## bioD (ATP-dependent dethiobiotin synthetase BioD) in Staphylococcus aureus [Q2FVJ5]

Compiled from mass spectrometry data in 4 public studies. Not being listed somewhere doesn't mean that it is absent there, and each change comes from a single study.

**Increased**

* ciprofloxacin-resistant Staphylococcus aureus (strain NCTC 8325 background) | A549 cell infection environment vs TSB medium | quantified only in Cip-R A549 (n=3)
* ciprofloxacin-sensitive Staphylococcus aureus (strain NCTC 8325 background) | A549 cell infection environment vs TSB medium | quantified only in Sen A549 (n=3)
* Staphylococcus aureus USA300 JE2 strains grown in Mueller-Hinton broth | monensin-resistant mutant 2 vs susceptible parent strain | 1.5-fold (n=2)
* cells of Staphylococcus aureus USA300 LAC grown in TSB | 16 h vs 3 h of growth | 39-fold (n=4)
* Staphylococcus aureus JE2 (MRSA) cultures grown on agar | growth on bovine serum vs growth on BHI | quantified only in Serum (n=5)